== Zymomonas mobilis ZMO2015 (ComF family protein) ==

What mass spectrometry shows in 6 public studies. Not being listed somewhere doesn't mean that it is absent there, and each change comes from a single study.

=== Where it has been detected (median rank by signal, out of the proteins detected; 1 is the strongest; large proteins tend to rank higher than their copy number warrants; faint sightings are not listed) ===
- cultured cells: rank 270 of 1500 (6 studies, 170 to 360)

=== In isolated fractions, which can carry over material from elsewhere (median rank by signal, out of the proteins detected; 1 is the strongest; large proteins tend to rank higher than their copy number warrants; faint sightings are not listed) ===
- cultured cells, culture medium: rank 360 of 1200 (1 study)

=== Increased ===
- extracellular fraction (culture supernatant) of Zymomonas mobilis ZM4 expressing Caulobacter crescentus glycosyl hydrolase GH3; cellobiose-adapted growth vs glucose growth: 1.5× (n=3)
- extracellular fraction (culture supernatant) of Zymomonas mobilis ZM4 expressing Caulobacter crescentus glycosyl hydrolase GH3; sucrose-adapted growth vs glucose growth: 1.6× (n=3)
- Zymomonas mobilis ZM4 cultures grown anaerobically; 25% hydrolysate vs minimal medium: 1.5× (n=3)

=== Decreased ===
- Zymomonas mobilis ZM4 cells grown in rich medium with glucose; aerobic vs anaerobic growth, rich medium, stationary phase: 1.6× (n=3)